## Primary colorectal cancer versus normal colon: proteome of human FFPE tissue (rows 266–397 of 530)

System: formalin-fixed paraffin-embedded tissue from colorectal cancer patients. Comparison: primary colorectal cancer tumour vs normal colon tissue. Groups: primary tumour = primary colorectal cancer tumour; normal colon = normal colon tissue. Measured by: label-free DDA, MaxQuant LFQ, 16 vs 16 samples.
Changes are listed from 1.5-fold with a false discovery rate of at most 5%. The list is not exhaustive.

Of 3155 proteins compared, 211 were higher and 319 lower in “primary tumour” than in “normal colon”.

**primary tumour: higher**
{"Gene": "GAR1", "Protein": "H/ACA ribonucleoprotein complex subunit 1", "Factor": "1.7x", "Replicates agreeing": "10/10", "q": 0.0009}
{"Gene": "DIS3", "Protein": "Exosome complex exonuclease RRP44", "Factor": "1.7x", "Replicates agreeing": "8/10", "q": 0.02}
{"Gene": "PGM2L1", "Protein": "Glucose 1,6-bisphosphate synthase", "Factor": "1.7x", "Replicates agreeing": "6/6", "q": 0.03}
{"Gene": "PSME3", "Protein": "Proteasome activator complex subunit 3", "Factor": "1.7x", "Replicates agreeing": "9/12", "q": 0.008}
{"Gene": "PNO1", "Protein": "RNA-binding protein PNO1", "Factor": "1.7x", "Replicates agreeing": "5/5", "q": 0.02}
{"Gene": "MRC2", "Protein": "C-type mannose receptor 2", "Factor": "1.7x", "Replicates agreeing": "6/7", "q": 0.03}
{"Gene": "FBL", "Protein": "rRNA 2'-O-methyltransferase fibrillarin", "Factor": "1.7x", "Replicates agreeing": "15/16", "q": 0.002}
{"Gene": "HLA-A", "Protein": "HLA class I histocompatibility antigen, A alpha chain", "Factor": "1.7x", "Replicates agreeing": "11/15", "q": 0.02}
{"Gene": "CHD4", "Protein": "Chromodomain-helicase-DNA-binding protein 4", "Factor": "1.7x", "Replicates agreeing": "16/16", "q": 0.002}
{"Gene": "ZNF326", "Protein": "DBIRD complex subunit ZNF326", "Factor": "1.7x", "Replicates agreeing": "4/4", "q": 0.04}
{"Gene": "VDAC1", "Protein": "Non-selective voltage-gated ion channel VDAC1", "Factor": "1.7x", "Replicates agreeing": "15/16", "q": 0.0001}
{"Gene": "CEACAM1", "Protein": "Cell adhesion molecule CEACAM1", "Factor": "1.7x", "Replicates agreeing": "7/8", "q": 0.04}
{"Gene": "TPT1", "Protein": "Translationally-controlled tumor protein", "Factor": "1.7x", "Replicates agreeing": "14/16", "q": 0.001}
{"Gene": "DRG1", "Protein": "Developmentally-regulated GTP-binding protein 1", "Factor": "1.7x", "Replicates agreeing": "13/14", "q": 0.0009}
{"Gene": "SSBP1", "Protein": "Single-stranded DNA-binding protein, mitochondrial", "Factor": "1.7x", "Replicates agreeing": "14/16", "q": 0.002}
{"Gene": "ACSS1", "Protein": "Acetyl-coenzyme A synthetase 2-like, mitochondrial", "Factor": "1.7x", "Replicates agreeing": "8/11", "q": 0.04}
{"Gene": "B7Z8Y3", "Protein": "Double-stranded RNA-specific adenosine deaminase", "Factor": "1.7x", "Replicates agreeing": "14/14", "q": 0.0001}
{"Gene": "SMARCC1", "Protein": "SWI/SNF complex subunit SMARCC1", "Factor": "1.7x", "Replicates agreeing": "5/6", "q": 0.03}
{"Gene": "DDX5", "Protein": "Probable ATP-dependent RNA helicase DDX5", "Factor": "1.7x", "Replicates agreeing": "16/16", "q": 0.0001}
{"Gene": "GLS", "Protein": "Glutaminase kidney isoform, mitochondrial", "Factor": "1.6x", "Replicates agreeing": "14/15", "q": 0.0003}
{"Gene": "SMARCA5", "Protein": "SWI/SNF-related matrix-associated actin-dependent regulator of chromatin subfamily A member 5", "Factor": "1.6x", "Replicates agreeing": "11/12", "q": 0.006}
{"Gene": "SRM", "Protein": "Spermidine synthase", "Factor": "1.6x", "Replicates agreeing": "13/14", "q": 0.0008}
{"Gene": "PRMT1", "Protein": "Protein arginine N-methyltransferase 1", "Factor": "1.6x", "Replicates agreeing": "15/15", "q": 0.0001}
{"Gene": "ALDH18A1", "Protein": "Delta-1-pyrroline-5-carboxylate synthase", "Factor": "1.6x", "Replicates agreeing": "13/16", "q": 0.01}
{"Gene": "RHEB", "Protein": "GTP-binding protein Rheb", "Factor": "1.6x", "Replicates agreeing": "12/12", "q": 0.0006}
{"Gene": "NPM1", "Protein": "Nucleophosmin", "Factor": "1.6x", "Replicates agreeing": "16/16", "q": "3e-05"}
{"Gene": "LAD1", "Protein": "Ladinin-1", "Factor": "1.6x", "Replicates agreeing": "10/12", "q": 0.01}
{"Gene": "XPOT", "Protein": "Exportin-T", "Factor": "1.6x", "Replicates agreeing": "9/9", "q": 0.005}
{"Gene": "MSI2", "Protein": "RNA-binding protein Musashi homolog 2", "Factor": "1.6x", "Replicates agreeing": "6/6", "q": 0.04}
{"Gene": "PRKDC", "Protein": "DNA-dependent protein kinase catalytic subunit", "Factor": "1.6x", "Replicates agreeing": "15/16", "q": 0.0001}
{"Gene": "CRTAP", "Protein": "Cartilage-associated protein", "Factor": "1.6x", "Replicates agreeing": "7/7", "q": 0.03}
{"Gene": "IPO9", "Protein": "Importin-9", "Factor": "1.6x", "Replicates agreeing": "11/13", "q": 0.01}
{"Gene": "GARS1", "Protein": "Glycine--tRNA ligase", "Factor": "1.6x", "Replicates agreeing": "15/16", "q": 0.0005}
{"Gene": "MIF", "Protein": "Macrophage migration inhibitory factor", "Factor": "1.6x", "Replicates agreeing": "14/16", "q": 0.0008}
{"Gene": "IPO5", "Protein": "Importin-5", "Factor": "1.6x", "Replicates agreeing": "16/16", "q": "6e-05"}
{"Gene": "DDX18", "Protein": "ATP-dependent RNA helicase DDX18", "Factor": "1.6x", "Replicates agreeing": "8/11", "q": 0.03}
{"Gene": "UBAP2L", "Protein": "Ubiquitin-associated protein 2-like", "Factor": "1.6x", "Replicates agreeing": "11/11", "q": 0.001}
{"Gene": "DDX23", "Protein": "Probable ATP-dependent RNA helicase DDX23", "Factor": "1.6x", "Replicates agreeing": "10/11", "q": 0.03}
{"Gene": "CNOT1", "Protein": "CCR4-NOT transcription complex subunit 1", "Factor": "1.6x", "Replicates agreeing": "12/14", "q": 0.004}
{"Gene": "KDM3B", "Protein": "Lysine-specific demethylase 3B", "Factor": "1.6x", "Replicates agreeing": "6/6", "q": 0.02}
{"Gene": "TPM4", "Protein": "Tropomyosin alpha-4 chain", "Factor": "1.6x", "Replicates agreeing": "13/16", "q": 0.005}
{"Gene": "ATP6V0D1", "Protein": "V-type proton ATPase subunit d 1", "Factor": "1.6x", "Replicates agreeing": "5/5", "q": 0.02}
{"Gene": "GNL3", "Protein": "Guanine nucleotide-binding protein-like 3", "Factor": "1.6x", "Replicates agreeing": "9/9", "q": 0.01}
{"Gene": "HNRNPDL", "Protein": "Heterogeneous nuclear ribonucleoprotein D-like", "Factor": "1.6x", "Replicates agreeing": "14/14", "q": 0.0003}
{"Gene": "CACYBP", "Protein": "Calcyclin-binding protein", "Factor": "1.6x", "Replicates agreeing": "10/12", "q": 0.009}
{"Gene": "TMEM126A", "Protein": "Transmembrane protein 126A", "Factor": "1.6x", "Replicates agreeing": "8/8", "q": 0.02}
{"Gene": "SUGT1", "Protein": "Protein SGT1 homolog", "Factor": "1.6x", "Replicates agreeing": "12/14", "q": 0.008}
{"Gene": "GART", "Protein": "Trifunctional purine biosynthetic protein adenosine-3", "Factor": "1.6x", "Replicates agreeing": "14/16", "q": 0.0008}
{"Gene": "DNAJA3", "Protein": "DnaJ homolog subfamily A member 3, mitochondrial", "Factor": "1.6x", "Replicates agreeing": "10/10", "q": 0.0009}
{"Gene": "LGALS3BP", "Protein": "Galectin-3-binding protein", "Factor": "1.6x", "Replicates agreeing": "13/16", "q": 0.03}
{"Gene": "DDX46", "Protein": "Probable ATP-dependent RNA helicase DDX46", "Factor": "1.6x", "Replicates agreeing": "12/14", "q": 0.008}
{"Gene": "GCN1", "Protein": "Stalled ribosome sensor GCN1", "Factor": "1.6x", "Replicates agreeing": "14/16", "q": 0.005}
{"Gene": "RANGAP1", "Protein": "Ran GTPase-activating protein 1", "Factor": "1.6x", "Replicates agreeing": "14/15", "q": 0.004}
{"Gene": "CAPG", "Protein": "Macrophage-capping protein", "Factor": "1.5x", "Replicates agreeing": "15/16", "q": 0.0002}
{"Gene": "SOD2", "Protein": "Superoxide dismutase [Mn], mitochondrial", "Factor": "1.5x", "Replicates agreeing": "13/16", "q": 0.004}
{"Gene": "PMPCB", "Protein": "Mitochondrial-processing peptidase subunit beta", "Factor": "1.5x", "Replicates agreeing": "10/12", "q": 0.004}
{"Gene": "CPSF1", "Protein": "Cleavage and polyadenylation specificity factor subunit 1", "Factor": "1.5x", "Replicates agreeing": "8/9", "q": 0.02}
{"Gene": "DHX15", "Protein": "ATP-dependent RNA helicase DHX15", "Factor": "1.5x", "Replicates agreeing": "16/16", "q": 0.001}
{"Gene": "M6PR", "Protein": "Cation-dependent mannose-6-phosphate receptor", "Factor": "1.5x", "Replicates agreeing": "7/8", "q": 0.03}
{"Gene": "NSDHL", "Protein": "Sterol-4-alpha-carboxylate 3-dehydrogenase, decarboxylating", "Factor": "1.5x", "Replicates agreeing": "9/9", "q": 0.003}
{"Gene": "PUS1", "Protein": "Pseudouridylate synthase 1 homolog", "Factor": "1.5x", "Replicates agreeing": "7/8", "q": 0.02}
{"Gene": "PTGES3", "Protein": "Prostaglandin E synthase 3", "Factor": "1.5x", "Replicates agreeing": "13/16", "q": 0.006}
{"Gene": "G3BP1", "Protein": "Ras GTPase-activating protein-binding protein 1", "Factor": "1.5x", "Replicates agreeing": "15/16", "q": 0.001}
{"Gene": "IGF2BP2", "Protein": "Insulin-like growth factor 2 mRNA-binding protein 2", "Factor": "1.5x", "Replicates agreeing": "6/7", "q": 0.04}
{"Gene": "ARMC10", "Protein": "Armadillo repeat-containing protein 10", "Factor": "1.5x", "Replicates agreeing": "9/10", "q": 0.009}
{"Gene": "RCN1", "Protein": "Reticulocalbin-1", "Factor": "1.5x", "Replicates agreeing": "15/16", "q": 0.001}

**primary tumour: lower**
{"Gene name": "GLIPR2", "Description": "Golgi-associated plant pathogenesis-related protein 1", "Factor": "2.1x", "Replicates agreeing": "9/9", "q": 0.008}
{"Gene name": "ALDH3A2", "Description": "Aldehyde dehydrogenase family 3 member A2", "Factor": "2.1x", "Replicates agreeing": "14/16", "q": 0.001}
{"Gene name": "DGLUCY", "Description": "D-glutamate cyclase, mitochondrial", "Factor": "2.1x", "Replicates agreeing": "13/13", "q": 0.0001}
{"Gene name": "LPP", "Description": "Lipoma-preferred partner", "Factor": "2.1x", "Replicates agreeing": "14/16", "q": 0.004}
{"Gene name": "CES1", "Description": "Liver carboxylesterase 1", "Factor": "2.1x", "Replicates agreeing": "16/16", "q": 0.002}
{"Gene name": "GPD1L", "Description": "Glycerol-3-phosphate dehydrogenase 1-like protein", "Factor": "2x", "Replicates agreeing": "14/15", "q": 0.001}
{"Gene name": "CAPN5", "Description": "Calpain-5", "Factor": "2x", "Replicates agreeing": "8/11", "q": 0.01}
{"Gene name": "HP", "Description": "Haptoglobin", "Factor": "2x", "Replicates agreeing": "14/16", "q": 0.003}
{"Gene name": "EPB41L3", "Description": "Erythrocyte membrane protein band 4.1 like 3", "Factor": "2x", "Replicates agreeing": "10/11", "q": 0.006}
{"Gene name": "PDLIM7", "Description": "PDZ and LIM domain protein 7", "Factor": "2x", "Replicates agreeing": "12/16", "q": 0.05}
{"Gene name": "RAP1A", "Description": "Ras-related protein Rap-1A", "Factor": "2x", "Replicates agreeing": "11/12", "q": 0.003}
{"Gene name": "APOBR", "Description": "Apolipoprotein B receptor", "Factor": "2x", "Replicates agreeing": "12/13", "q": 0.001}
{"Gene name": "RRAS", "Description": "Ras-related protein R-Ras", "Factor": "2x", "Replicates agreeing": "12/16", "q": 0.004}
{"Gene name": "RAB27A", "Description": "Ras-related protein Rab-27A", "Factor": "2x", "Replicates agreeing": "11/13", "q": 0.002}
{"Gene name": "B4E1B2", "Description": "Serotransferrin", "Factor": "2x", "Replicates agreeing": "9/10", "q": 0.01}
{"Gene name": "ACSM3", "Description": "Acyl-coenzyme A synthetase ACSM3, mitochondrial", "Factor": "2x", "Replicates agreeing": "7/8", "q": 0.02}
{"Gene name": "ORM2", "Description": "Alpha-1-acid glycoprotein 2", "Factor": "2x", "Replicates agreeing": "12/16", "q": 0.02}
{"Gene name": "FERMT2", "Description": "Fermitin family homolog 2", "Factor": "2x", "Replicates agreeing": "13/16", "q": 0.009}
{"Gene name": "VCL", "Description": "Vinculin", "Factor": "2x", "Replicates agreeing": "13/16", "q": 0.005}
{"Gene name": "S100A14", "Description": "Protein S100-A14", "Factor": "2x", "Replicates agreeing": "5/6", "q": 0.05}
{"Gene name": "ALB", "Description": "Albumin", "Factor": "2x", "Replicates agreeing": "13/16", "q": 0.005}
{"Gene name": "GOT1", "Description": "Aspartate aminotransferase, cytoplasmic", "Factor": "2x", "Replicates agreeing": "15/16", "q": "6e-05"}
{"Gene name": "Q96K68", "Description": "cDNA FLJ14473 fis, clone MAMMA1001080, highly similar to Homo sapiens SNC73 protein (SNC73) mRNA", "Factor": "2x", "Replicates agreeing": "14/16", "q": 0.002}
{"Gene name": "ST6GALNAC1", "Description": "Alpha-N-acetylgalactosaminide alpha-2,6-sialyltransferase 1", "Factor": "1.9x", "Replicates agreeing": "8/9", "q": 0.04}
{"Gene name": "B2RCQ5", "Description": "cDNA, FLJ96216, highly similar to Homo sapiens breast carcinoma amplified sequence 1 (BCAS1), mRNA", "Factor": "1.9x", "Replicates agreeing": "4/4", "q": 0.03}
{"Gene name": "FLNA", "Description": "Filamin-A", "Factor": "1.9x", "Replicates agreeing": "13/16", "q": 0.02}
{"Gene name": "AHSG", "Description": "Alpha-2-HS-glycoprotein", "Factor": "1.9x", "Replicates agreeing": "12/16", "q": 0.01}
{"Gene name": "DOP1B", "Description": "Protein DOP1B", "Factor": "1.9x", "Replicates agreeing": "8/8", "q": 0.003}
{"Gene name": "SIAE", "Description": "Sialate O-acetylesterase", "Factor": "1.9x", "Replicates agreeing": "12/14", "q": 0.02}
{"Gene name": "A1BG", "Description": "Alpha-1B-glycoprotein", "Factor": "1.9x", "Replicates agreeing": "12/16", "q": 0.02}
{"Gene name": "VWF", "Description": "von Willebrand factor", "Factor": "1.9x", "Replicates agreeing": "14/16", "q": 0.006}
{"Gene name": "ADH5", "Description": "Alcohol dehydrogenase class-3", "Factor": "1.9x", "Replicates agreeing": "16/16", "q": "8e-05"}
{"Gene name": "FGFR2", "Description": "Fibroblast growth factor receptor 2", "Factor": "1.9x", "Replicates agreeing": "14/16", "q": 0.005}
{"Gene name": "SNTB2", "Description": "Beta-2-syntrophin", "Factor": "1.9x", "Replicates agreeing": "14/15", "q": 0.0007}
{"Gene name": "CSRP1", "Description": "Cysteine and glycine-rich protein 1", "Factor": "1.9x", "Replicates agreeing": "12/16", "q": 0.04}
{"Gene name": "PARVA", "Description": "Alpha-parvin", "Factor": "1.9x", "Replicates agreeing": "12/16", "q": 0.01}
{"Gene name": "DMD", "Description": "Dystrophin", "Factor": "1.9x", "Replicates agreeing": "8/9", "q": 0.04}
{"Gene name": "RSU1", "Description": "Ras suppressor protein 1", "Factor": "1.9x", "Replicates agreeing": "12/16", "q": 0.01}
{"Gene name": "TF", "Description": "Serotransferrin", "Factor": "1.9x", "Replicates agreeing": "13/16", "q": 0.006}
{"Gene name": "ACAT1", "Description": "Acetyl-CoA acetyltransferase, mitochondrial", "Factor": "1.9x", "Replicates agreeing": "15/16", "q": 0.0003}
{"Gene name": "SULT1A4/SULT1A3", "Description": "Sulfotransferase 1A4", "Factor": "1.9x", "Replicates agreeing": "13/15", "q": 0.007}
{"Gene name": "SEC11C", "Description": "Signal peptidase complex catalytic subunit SEC11C", "Factor": "1.9x", "Replicates agreeing": "10/13", "q": 0.02}
{"Gene name": "FECH", "Description": "Ferrochelatase, mitochondrial", "Factor": "1.9x", "Replicates agreeing": "5/6", "q": 0.03}
{"Gene name": "VWA5A", "Description": "von Willebrand factor A domain-containing protein 5A", "Factor": "1.9x", "Replicates agreeing": "13/15", "q": 0.008}
{"Gene name": "TINAGL1", "Description": "Tubulointerstitial nephritis antigen-like", "Factor": "1.9x", "Replicates agreeing": "15/16", "q": 0.007}
{"Gene name": "FAM3D", "Description": "Protein FAM3D", "Factor": "1.9x", "Replicates agreeing": "11/14", "q": 0.01}
{"Gene name": "TTR", "Description": "Transthyretin", "Factor": "1.9x", "Replicates agreeing": "12/16", "q": 0.02}
{"Gene name": "DDC", "Description": "Aromatic-L-amino-acid decarboxylase", "Factor": "1.9x", "Replicates agreeing": "5/6", "q": 0.03}
{"Gene name": "APOA1", "Description": "Apolipoprotein A-I", "Factor": "1.8x", "Replicates agreeing": "12/16", "q": 0.01}
{"Gene name": "CD9", "Description": "CD9 antigen", "Factor": "1.8x", "Replicates agreeing": "14/15", "q": "9e-05"}
{"Gene name": "HPX", "Description": "Hemopexin", "Factor": "1.8x", "Replicates agreeing": "12/16", "q": 0.009}
{"Gene name": "ITGA1", "Description": "Integrin alpha-1", "Factor": "1.8x", "Replicates agreeing": "13/16", "q": 0.005}
{"Gene name": "NIBAN1", "Description": "Protein Niban 1", "Factor": "1.8x", "Replicates agreeing": "14/15", "q": 0.002}
{"Gene name": "NDUFA6", "Description": "NADH dehydrogenase [ubiquinone] 1 alpha subcomplex subunit 6", "Factor": "1.8x", "Replicates agreeing": "15/15", "q": 0.0001}
{"Gene name": "GALT", "Description": "Galactose-1-phosphate uridylyltransferase", "Factor": "1.8x", "Replicates agreeing": "7/8", "q": 0.02}
{"Gene name": "ATP5PF", "Description": "ATP synthase peripheral stalk subunit F6, mitochondrial", "Factor": "1.8x", "Replicates agreeing": "11/11", "q": 0.001}
{"Gene name": "NDUFA2", "Description": "NADH dehydrogenase [ubiquinone] 1 alpha subcomplex subunit 2", "Factor": "1.8x", "Replicates agreeing": "10/10", "q": 0.002}
{"Gene name": "NDUFS1", "Description": "NADH-ubiquinone oxidoreductase 75 kDa subunit, mitochondrial", "Factor": "1.8x", "Replicates agreeing": "16/16", "q": "7e-05"}
{"Gene name": "EPCAM", "Description": "Epithelial cell adhesion molecule", "Factor": "1.8x", "Replicates agreeing": "12/12", "q": 0.0002}
{"Gene name": "GALM", "Description": "Galactose mutarotase", "Factor": "1.8x", "Replicates agreeing": "15/15", "q": "9e-05"}
{"Gene name": "BLVRB", "Description": "Flavin reductase (NADPH)", "Factor": "1.8x", "Replicates agreeing": "15/16", "q": 0.0001}
{"Gene name": "LTB4DH", "Description": "", "Factor": "1.8x", "Replicates agreeing": "14/16", "q": 0.002}
{"Gene name": "NDUFB8", "Description": "NADH dehydrogenase [ubiquinone] 1 beta subcomplex subunit 8, mitochondrial", "Factor": "1.8x", "Replicates agreeing": "13/13", "q": 0.003}
{"Gene name": "PACSIN2", "Description": "Protein kinase C and casein kinase substrate in neurons protein 2", "Factor": "1.8x", "Replicates agreeing": "16/16", "q": "8e-05"}
{"Gene name": "ECH1", "Description": "Delta(3,5)-Delta(2,4)-dienoyl-CoA isomerase, mitochondrial", "Factor": "1.8x", "Replicates agreeing": "16/16", "q": 0.0002}
{"Gene name": "AUH", "Description": "Methylglutaconyl-CoA hydratase, mitochondrial", "Factor": "1.8x", "Replicates agreeing": "5/5", "q": 0.03}